Title: Drosophila melanogaster Synj (Phosphoinositide 5-phosphatase)

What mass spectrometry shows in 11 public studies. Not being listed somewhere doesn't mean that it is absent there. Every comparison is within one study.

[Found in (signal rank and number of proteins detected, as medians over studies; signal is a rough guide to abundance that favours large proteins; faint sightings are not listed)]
- S2R+ cells; rank 700 of 4200 (1 study)
- head; rank 790 of 5300 (3 studies, 510 to 920)
- testis; rank 2000 of 5700 (1 study)
- larva; rank 2000 of 5100 (2 studies, 1700 to 2300)
- prepupa; rank 2800 of 6900 (1 study)
- midgut; rank 1700 of 2400 (1 study)

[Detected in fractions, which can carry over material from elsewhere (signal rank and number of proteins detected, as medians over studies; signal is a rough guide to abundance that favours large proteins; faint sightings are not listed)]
- brain, mitochondria; rank 280 of 2000 (1 study)
- L2-4 cells, soluble nuclear extract; rank 1100 of 3800 (1 study)

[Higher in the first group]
- dissected guts of adult female Drosophila melanogaster | P. entomophila infection (16 h) vs uninfected | 1.8-fold (n=5)